Daphnia magna LRRCT domain-containing protein (APZ42_018067) [A0A164ZDJ2]

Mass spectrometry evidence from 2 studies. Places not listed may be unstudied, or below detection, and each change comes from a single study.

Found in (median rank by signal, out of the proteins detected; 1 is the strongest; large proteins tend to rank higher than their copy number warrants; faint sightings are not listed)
  whole body — rank 760 of 4400 (1 study)
  whole organism — rank 680 of 2300 (1 study)
  gut — rank 2200 of 5000 (1 study)